Title: Polar acids and sugars in serum of uninfected West African children, LC-MS

Serum was collected from children aged 2 to 12 in rural Burkina Faso at enrolment, when they had no Plasmodium falciparum infection. This part of the untargeted UPLC-MS/MS profiling, whose ion mode was not recorded but most likely corresponds to the hydrophilic-interaction method in negative mode, covers small polar acids, sugars and sugar alcohols.

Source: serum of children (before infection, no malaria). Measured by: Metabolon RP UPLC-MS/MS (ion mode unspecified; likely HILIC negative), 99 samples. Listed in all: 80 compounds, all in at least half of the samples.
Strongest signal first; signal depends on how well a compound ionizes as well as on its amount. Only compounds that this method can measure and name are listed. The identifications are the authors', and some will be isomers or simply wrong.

1. Lactic acid
2. Glucose
3. Threonic acid
4. Erythronic acid
5. Glyceric acid
6. 2-Hydroxybutyric acid or 2-Hydroxyisobutyric acid
7. 2-Hydroxyisovaleric acid
8. 3-Hydroxybutyric acid
9. Succinic acid
10. 2-Oxoglutaric acid
11. Xanthine
12. Pyruvic acid
13. Fructose
14. myo-Inositol
15. Methylmalonic acid
16. Ribulonic acid or Xylulonic acid  seen in 85 of 99
17. 3-Hydroxyisobutyric acid  seen in 93 of 99
18. N-Acetylserine
19. Ribonic acid
20. Gluconic acid
21. N-Acetylalanine
22. Glucuronic acid
23. Sebacic acid
24. 3-Hydroxy-3-methylglutaric acid
25. Mannose
26. Arabonic acid or Xylonic acid
27. 2,3-Dihydroxybutyric acid
28. Ethylmalonic acid
29. 3,4-Dihydroxybutyric acid
30. Gulonic acid
31. Suberic acid
32. alpha-Ketoglutaramate
33. Mannonic acid
34. LPA 20:4
35. Fumaric acid
36. Glutaric acid
37. Maleic acid
38. 2-Keto-3-deoxygluconic acid  seen in 96 of 99
39. FA 7:1;DC  seen in 98 of 99
40. Allantoin
41. Salicylic acid
42. 3-Hydroxyadipic acid
43. Orotic acid
44. 3-Methylglutaconic acid
45. Mannitol or Sorbitol
46. 2-Isopropylmalic acid  seen in 98 of 99
47. Pimelic acid  seen in 96 of 99
48. LPA 18:2
49. Arabitol or Xylitol
50. Arabinose  seen in 98 of 99
51. Erythritol  seen in 93 of 99
52. 2-Hydroxyadipic acid  seen in 86 of 99
53. 2-Hydroxyheptanoic acid
54. 2,3-Dihydroxyisovaleric acid  seen in 92 of 99
55. Orotidine
56. Phenylpyruvic acid  seen in 98 of 99
57. Methylsuccinic acid
58. Ribose  seen in 91 of 99
59. 2-Oxobutyric acid  seen in 72 of 99
60. Maltose  seen in 97 of 99
61. Dihydroorotic acid
62. Galactonic acid  seen in 76 of 99
63. Quinic acid  seen in 93 of 99
64. Uracil
65. Succinimide
66. 2-Hydroxyphenylacetic acid  seen in 97 of 99
67. Gentisic acid  seen in 83 of 99
68. Xylose  seen in 84 of 99
69. 3-Hydroxysebacic acid  seen in 84 of 99
70. Salicyluric acid  seen in 98 of 99
71. LPA 18:1  seen in 96 of 99
72. Glycerophosphoglycerol  seen in 88 of 99
73. Ribitol
74. LPA 16:0  seen in 92 of 99
75. Perfluorooctanesulfonic acid  seen in 97 of 99
76. Hydantoin-5-propionic acid  seen in 86 of 99
77. 3-Methyladipic acid  seen in 58 of 99
78. 1-Methyluric acid  seen in 61 of 99
79. Homocitrulline  seen in 75 of 99
80. Cysteic acid  seen in 53 of 99

Lactic acid and glucose dominate, followed by the sugar acids threonic, erythronic and glyceric acid. Ketone and branched-chain-derived hydroxy acids such as 3-hydroxybutyric and 2-hydroxyisovaleric acid, and the citric acid cycle intermediates succinic and 2-oxoglutaric acid, are also prominent.